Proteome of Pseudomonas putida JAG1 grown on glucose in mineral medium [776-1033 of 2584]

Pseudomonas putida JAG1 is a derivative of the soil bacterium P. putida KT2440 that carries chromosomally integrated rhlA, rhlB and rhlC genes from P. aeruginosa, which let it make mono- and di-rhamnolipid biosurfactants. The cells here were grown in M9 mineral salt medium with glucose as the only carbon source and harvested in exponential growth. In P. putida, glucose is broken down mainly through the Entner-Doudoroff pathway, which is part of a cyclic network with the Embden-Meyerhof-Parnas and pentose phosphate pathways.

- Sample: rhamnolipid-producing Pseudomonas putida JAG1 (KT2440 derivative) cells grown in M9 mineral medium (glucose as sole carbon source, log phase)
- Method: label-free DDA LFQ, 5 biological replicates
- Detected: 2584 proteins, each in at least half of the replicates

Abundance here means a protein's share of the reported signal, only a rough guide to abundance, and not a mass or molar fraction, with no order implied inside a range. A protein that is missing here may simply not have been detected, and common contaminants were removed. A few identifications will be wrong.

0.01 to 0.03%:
- algC, Phosphomannomutase/phosphoglucomutase [Q88C93]
- algR, Positive alginate biosynthesis regulatory protein [Q88RE6]
- allE, S-ureidoglycine aminohydrolase [Q88H35]
- amaA, L-pipecolate oxidase [Q88CC4]
- argA, Amino-acid acetyltransferase [P0A0Z9]
- argC1, N-acetyl-gamma-glutamyl-phosphate reductase 1 [Q88QQ6]
- aroC, Chorismate synthase [Q88LU7]
- aspC, Aminotransferase [Q88GD8]
- bioD, ATP-dependent dethiobiotin synthetase BioD [Q88QW8]
- birA, Bifunctional ligase/repressor BirA [Q88QQ1]
- bkdAB, Branched-chain alpha-keto acid dehydrogenase complex, beta subunit [Q88EQ1]
- cbpA, Curved DNA-binding protein [Q88DH7]
- cheA, Chemotaxis protein CheA [Q88EW4]
- cheY, Response regulator for chemotactic signal transduction [Q88EW2]
- colR, DNA-binding response regulator [Q88PE9]
- copB-I, Copper resistance protein B [Q88KT5]
- cspA-I, Major cold shock protein [Q88MP8]
- cspD, Cold shock-like protein CspD [Q88FS3]
- cysA, Sulfate/thiosulfate import ATP-binding protein CysA [Q88CL2]
- dapC, N-succinyl-L,L-diaminopimelate aminotransferase alternative [Q88MI3]
- davB, Tryptophan 2-monooxygenase [Q88QV1]
- dctD-III, C4-dicarboxylate transport transcriptional regulatory protein [Q88N15]
- ddlB, D-alanine--D-alanine ligase B [Q88N74]
- def1, Peptide deformylase 1 [Q88RR1]
- dfp, Coenzyme A biosynthesis bifunctional protein CoaBC [Q88C96]
- dnaA, Chromosomal replication initiator protein DnaA [P0A116]
- dnaEA, DNA polymerase III subunit alpha [Q88MG5]
- dppA-I, Dipeptide ABC transporter-periplasmic binding protein [Q88PG8]
- dxs, 1-deoxy-D-xylulose-5-phosphate synthase [Q88QG7]
- engB, Probable GTP-binding protein EngB [Q88RK5]
- era, GTPase Era [Q88MY4]
- fadB, Fatty acid oxidation complex subunit alpha [Q88L02]
- fimV, Motility protein fimV [Q88LE1]
- fmt, Methionyl-tRNA formyltransferase [Q88RR2]
- fnrA, DNA-binding transcriptional dual regulator [Q88F34]
- folP, Dihydropteroate synthase [Q88DV2]
- ftsY, Signal recognition particle receptor FtsY [Q88CR9]
- fumC-I, Fumarate hydratase class II [Q88PA6]
- gcd, Quinoprotein glucose dehydrogenase [Q88MX4]
- gcdH, glutaryl-CoA dehydrogenase (ETF) [Q88RH2]
- gcvH1, Glycine cleavage system H protein 1 [Q88P64]
- glgB, 1,4-alpha-glucan branching enzyme GlgB [Q88FN1]
- glnD, Bifunctional uridylyltransferase/uridylyl-removing enzyme [Q88MI2]
- gloB, Hydroxyacylglutathione hydrolase [Q88FF3]
- gltP, Probable proton/glutamate-aspartate symporter [Q88RJ2]
- gltR-II, DNA-binding response regulator [Q88P41]
- gshA, Glutamate--cysteine ligase [Q88R90]
- gshB, Glutathione synthetase [Q88D35]
- gstB, Glutathione S-transferase reducing arsenate to arsenite [Q88LN5]
- had, (S)-2-haloacid dehalogenase [Q88CF0]
- hemC, Porphobilinogen deaminase [Q88RE5]
- hisF, Imidazole glycerol phosphate synthase subunit HisF [Q88R41]
- hldE, Bifunctional protein HldE [Q88D93]
- hmgC, Maleylacetoacetate isomerase [Q88E49]
- hutU, Urocanate hydratase [Q88CZ6]
- hyi, Hydroxypyruvate isomerase [Q88F02]
- ihfB, Integration host factor subunit beta [P0A128]
- iscA, Iron-binding protein IscA [Q88PK6]
- ispB, Octaprenyl diphosphate synthase [Q88Q11]
- ispH, 4-hydroxy-3-methylbut-2-enyl diphosphate reductase [Q88Q89]
- kdsC, 3-deoxy-D-manno-octulosonate 8-phosphate phosphatase KdsC [Q88P96]
- lepB, Signal peptidase I [Q88MY6]
- lipA, Lipoyl synthase [Q88DM5]
- livF-I, High-affinity branched-chain amino acid transport ATP-binding protein [Q88NR8]
- livG, Branched chain amino acid transporter-ATP binding subunit [Q88NR7]
- lolA, Outer-membrane lipoprotein carrier protein [Q88FS9]
- lolD, Lipoprotein-releasing system ATP-binding protein LolD [Q88KY4]
- lpdV, Dihydrolipoyl dehydrogenase [Q88EP9]
- lptC, Lipopolysaccharide export system protein LptC [Q88P97]
- lpxA, Acyl-[acyl-carrier-protein]--UDP-N-acetylglucosamine O-acyltransferase [Q88MG8]
- lpxD, UDP-3-O-acylglucosamine N-acyltransferase [Q88MH0]
- ltaE, L-threonine aldolase [Q88R13]
- lysA-II, Diaminopimelate decarboxylase [Q88CF4]
- mcpQ, Methyl-accepting chemotaxis protein McpQ [Q88D09]
- mcpS, Methyl-accepting chemotaxis protein McpS [Q88E10]
- mdeA, L-methionine gamma-lyase [Q88NA4]
- metH, Methionine synthase [Q88KB5]
- mfd, Transcription-repair-coupling factor [Q88KZ1]
- minE, Cell division topological specificity factor [Q88M43]
- mlaF, Phospholipid ABC transporter ATP-binding subunit [Q88P94]
- mmsA-I, methylmalonate-semialdehyde dehydrogenase (CoA acylating) [Q88Q97]
- mnmA, tRNA-specific 2-thiouridylase MnmA [Q88FR9]
- mnmG, tRNA uridine 5-carboxymethylaminomethyl modification enzyme MnmG [Q88RW8]
- moaB-I, Molybdenum cofactor biosynthesis protein B [Q88L15]
- moaC, Cyclic pyranopterin monophosphate synthase [Q88NC0]
- msrC, Free methionine-(R)-sulfoxide reductase [Q88LQ2]
- mupP, N-acetylmuramic acid 6-phosphate phosphatase [Q88M11]
- murF, UDP-N-acetylmuramoyl-tripeptide--D-alanyl-D-alanine ligase [Q88N80]
- nagZ, Beta-hexosaminidase [Q88KZ4]
- ndh, NADH dehydrogenase [Q88Q70]
- nudE, ADP-sugar pyrophosphorylase [Q88R74]
- nudF, ADP-ribose pyrophosphatase [Q88DA8]
- nuoH, NADH-quinone oxidoreductase subunit H [Q88FH1]
- nuoM, NADH-quinone oxidoreductase subunit M [Q88FG6]
- nuoN, NADH-quinone oxidoreductase subunit N [Q88FG5]
- opdP, Glycine-glutamate dipeptide porin [Q88PG7]
- opgG, Glucans biosynthesis protein G [Q88D03]
- pabA, Aminodeoxychorismate synthase / para-aminobenzoate synthase multi-enzyme complex [Q88QR8]
- parB, Probable chromosome-partitioning protein ParB [P0A151]
- parC, DNA topoisomerase 4 subunit A [Q88DB5]
- patD, Medium chain aldehyde dehydrogenase [Q88MT7]
- pedH, Quinoprotein alcohol dehydrogenase PedH [Q88JH0]
- phoB, Phosphate regulon transcriptional regulatory protein PhoB [Q88C63]
- phoP, Two component system DNA-binding transcriptional dual regulator [Q88NM1]
- phoU, Phosphate-specific transport system accessory protein PhoU [Q88C58]
- pitB, Phosphate transporter [Q88N43]
- polA, DNA polymerase I [Q88RK6]
- ppc, Phosphoenolpyruvate carboxylase [Q88MR4]
- ppiA, Peptidyl-prolyl cis-trans isomerase [Q88EC5]
- ppiC-II, Peptidyl-prolyl cis-trans isomerase C (Rotamase C) [Q88IC0]
- PP_0002, Uncharacterized protein PP_0002 [P0A149]
- PP_0086, Dodecin flavoprotein [Q88RP3]
- PP_0111, Electron transport protein SCO1/SenC [Q88RL8]
- PP_0189, Heme biosynthesis protein [Q88RE2]
- PP_0202, CBS domain-containing protein [Q88RD0]
- PP_0203, Dipeptidase [Q88RC9]
- PP_0335, Glutathione S-transferase family protein [Q88QZ9]
- PP_0512, Lipoprotein [Q88QI1]
- PP_0576, Lipoprotein [Q88QB8]
- PP_0596, Omega-amino acid--pyruvate aminotransferase [Q88Q98]
- PP_0640, ATPase AAA-type core domain-containing protein [Q88Q58]
- PP_0673, Transcriptional regulator [Q88Q25]
- PP_0680, endopeptidase La [Q88Q18]
- PP_0693, Chromosome partitioning protein ParA [Q88Q05]
- PP_0852, Transcriptional regulator, Cro/CI family [Q88PJ8]
- PP_0858, Methionine/glutamine aminotransferase [Q88PJ2]
- PP_0886, DUF541 domain-containing protein [Q88PG4]
- PP_0909, Imelysin-like domain-containing protein [Q88PE1]
- PP_0925, Acyl-CoA dehydrogenase [Q88PC5]
- PP_0971, SnoaL-like domain-containing protein [Q88P82]
- PP_0973, Nucleoid-associated protein PP_0973 [Q88P80]
- PP_1058, peptidoglycan glycosyltransferase [Q88NZ5]
- PP_1134, FAD-dependent protein C-terminal domain-containing protein [Q88NS1]
- PP_1201, Bacterial virulence domain-containing protein [Q88NK6]
- PP_1235, thioredoxin-dependent peroxiredoxin [Q88NH4]
- PP_1236, Glycine cleavage system transcriptional repressor [Q88NH3]
- PP_1347, Glutathione S-transferase family protein [Q88N68]
- PP_1423, Aminomethyltransferase folate-binding domain-containing protein [Q88MZ5]
- PP_1487, Tellurite resistance TerB family protein [Q88MT1]
- PP_1518, DUF4197 domain-containing protein [Q88MQ2]
- PP_1633, Quorum-sensing-regulated virulence factor [Q88ME0]
- PP_1659, Cytochrome C [Q88MB5]
- PP_1686, Glutathione peroxidase [Q88M88]
- PP_1720, Alcohol dehydrogenase, zinc-containing [Q88M54]
- PP_1780, Mannosyltransferase [Q88LZ6]
- PP_1792, Glycosyl transferase, group 2 family protein [Q88LY4]
- PP_1828, N-acetyltransferase [Q88LU9]
- PP_1842, Glutamine amidotransferase, class I [Q88LT5]
- PP_1845, Enoyl-CoA hydratase/isomerase family protein [Q88LT2]
- PP_1876, ATP/GTP-binding protein of the AAA+ family [Q88LQ3]
- PP_1908, Peptidase [Q88LM2]
- PP_1910, Large ribosomal RNA subunit accumulation protein YceD [Q88LM0]
- PP_1987, Methlytransferase, UbiE/COQ5 family [Q88LE6]
- PP_2081, Putative phosphoenolpyruvate synthase regulatory protein [Q88L54]
- PP_2140, PasA protein [Q88KZ8]
- PP_2233, Hydrolase, isochorismatase family [Q88KQ7]
- PP_2331, Inactive transglutaminase fused to 7 transmembrane helices [Q88KF9]
- PP_2355, Response regulator receiver protein [Q88KD5]
- PP_2380, Transporter [Q88KB0]
- PP_2583, Acetyltransferase, GNAT family [Q88JR6]
- PP_2648, Universal stress protein family [Q88JK1]
- PP_2806, Transcriptional regulator, TetR family [Q88J43]
- PP_2867, Pyridine nucleotide-disulphide oxidoreductase family protein [Q88IY2]
- PP_2907, DNA-binding response regulator [Q88IU2]
- PP_2945, histidine kinase [Q88IQ4]
- PP_2964, Transposase [Q88IN5]
- PP_3019, Carbon-nitrogen hydrolase family protein [Q88II0]
- PP_3108, Rhs-related protein [Q88I91]
- PP_3128, Exopolysaccharide biosynthesis/transport protein [Q88I73]
- PP_3157, histidinol-phosphatase [Q88I44]
- PP_3191, Threonine ammonia-lyase / dehydratase [Q88I11]
- PP_3248, Dyp-type peroxidase family protein [Q88HV5]
- PP_3382, Gluconate 2-dehydrogenase cytochrome c subunit [Q88HH6]
- PP_3384, Gluconate 2-dehydrogenase gamma subunit [Q88HH4]
- PP_3441, BioF2-like acetyltransferase domain-containing protein [Q88HB9]
- PP_3491, 3-hydroxyisobutyryl-CoA hydrolase [Q88H70]
- PP_3536, Uncharacterized protein [Q88H29]
- PP_3691, DNA helicase-related protein [Q88GN0]
- PP_3699, Uncharacterized protein [Q88GM2]
- PP_3706, ATP-grasp fold RimK-type domain-containing protein [Q88GL5]
- PP_3924, SCP2 domain-containing protein [Q88G02]
- PP_3988, ATP-binding protein [Q88FU4]
- PP_4017, JmjC domain-containing protein [Q88FR6]
- PP_4071, Type VI secretion system membrane subunit TssM [Q88FL8]
- PP_4198, OmpA family protein [Q88FA0]
- PP_4315, Enzyme [Q88EY5]
- PP_4476, Topoisomerase II [Q88EI6]
- PP_4515, Transcriptional regulator, MarR family [Q88EF0]
- PP_4570, Aspartyl/asparaginy/proline hydroxylase domain-containing protein [Q88E96]
- PP_4628, Flavodoxin-like domain-containing protein [Q88E40]
- PP_4669, OmpA family protein [Q88DZ9]
- PP_4696, Nitrogen regulation protein NR(I) [Q88DX2]
- PP_4707, OsmY-related protein [Q88DW1]
- PP_4720, RNA binding protein [Q88DU9]
- PP_4760, Alcohol dehydrogenase, zinc-containing [Q88DR3]
- PP_4798, Membrane-bound lytic murein transglycosylase [Q88DM7]
- PP_4817, MaoC domain protein [Q88DK8]
- PP_4910, Histidine kinase [Q88DB7]
- PP_4911, ABC-type transport auxiliary lipoprotein component domain-containing protein [Q88DB6]
- PP_5008, Poly granule-associated protein [Q88D20]
- PP_5090, Cell division protein [Q88CU0]
- PP_5229, DUF484 family protein [Q88CF2]
- PP_5295, YicC family protein [Q88C88]
- PP_5324, Response regulator [Q88C59]
- PP_5365, Fatty acid methyltransferase [Q88C18]
- PP_5464, Uncharacterized protein [A0A140FW13]
- pqqB, Coenzyme PQQ synthesis protein B [Q88QV5]
- pqqE, PqqA peptide cyclase [Q88QV8]
- prfC, Peptide chain release factor 3 [Q88PH8]
- prmA, Ribosomal protein L11 methyltransferase [Q88DK7]
- prmB, Ribosomal protein uL3 glutamine methyltransferase [Q88LV0]
- prpF, Aconitate isomerase [Q88KF3]
- ptsP, phosphoenolpyruvate--protein phosphotransferase [Q88CN5]
- putA, Bifunctional protein PutA [Q88D80]
- puuA-II, Glutamate-putrescine ligase [Q88C84]
- pydA, Dihydrothymine dehydrogenase [Q88FQ0]
- pyrR, Pyrimidine operon regulatory protein/uracil phosphoribosyltransferase [Q88D31]
- rapA, RNA polymerase-associated protein RapA [Q88NR0]
- rbfA, Ribosome-binding factor A [Q88DV8]
- rbsB, Ribose ABC transporter, periplasmic ribose-binding subunit [Q88K38]
- relA, GTP pyrophosphokinase [Q88MB8]
- rfbD, dTDP-4-dehydrorhamnose reductase [Q88LZ2]
- ribA, GTP cyclohydrolase-2 [Q88QH1]
- rimM, Ribosome maturation factor RimM [Q88MV5]
- rimO, Ribosomal protein uS12 methylthiotransferase RimO [Q88NL0]
- rlmI, Ribosomal RNA large subunit methyltransferase I [Q88CQ3]
- rluB, Pseudouridine synthase [A0A140FWP7]
- rluD, Pseudouridine synthase [A0A140FVZ6]
- rmd, Oxidoreductase Rmd [Q88LX7]
- rnr, Ribonuclease R [Q88DE6]
- rph, Ribonuclease PH [Q88C89]
- rpoN, RNA polymerase sigma-54 factor [P0A171]
- rpoZ, DNA-directed RNA polymerase subunit omega [Q88C82]
- rsmA, Ribosomal RNA small subunit methyltransferase A [Q88QT6]
- rsmG, Ribosomal RNA small subunit methyltransferase G [P0A124]
- rsmH, Ribosomal RNA small subunit methyltransferase H [Q88N84]
- sdhD, Succinate dehydrogenase hydrophobic membrane anchor subunit [Q88FA6]
- secF, Protein-export membrane protein SecF [Q88PL4]
- secG, Protein-export membrane protein SecG [A0A140FWQ9]
- smpB, SsrA-binding protein [Q88DT6]
- sohB, Inner membrane peptidase [Q88G04]
- speA, Biosynthetic arginine decarboxylase [Q88QC7]
- tas, NAD(P)-linked reductase [Q88N98]
- tcdA, tRNA threonylcarbamoyladenosine dehydratase (T(6)A37 dehydratase) [Q88MP3]
- thiD, Phosphomethylpyrimidine kinase [Q88DP2]
- thrB, Homoserine kinase [Q88RK8]
- tldD, Protease involved in Microcin B17 maturation and in sensitivity to the DNA gyrase inhibitor LetD [Q88PB0]
- tolQ, Tol-Pal system protein TolQ [Q88NI8]
- treY, Maltooligosyl trehalose synthase [Q88FN6]
- trmB, tRNA (guanine-N(7)-)-methyltransferase [Q88CS7]
- trx, Thioredoxin [Q88QI2]
- uup, ATP-binding protein Uup [Q88L06]
- xthA, Exodeoxyribonuclease III / apurinic/apyrimidinic endodeoxyribonuclease VI [Q88IV9]
- ydfG, 3-hydroxy acid dehydrogenase, NADP-dependent / malonic semialdehyde reductase [Q88DG3]
- yghU, GSH-dependent disulfide bond oxidoreductase [Q88IR6]
- yhdW, Amino-acid ABC transporter-binding protein YhdW [Q88NB5]
- yjiY, Transporter [Q88E27]
- zinU, P-loop guanosine triphosphatase-dependent zinc chaperone [Q88E29]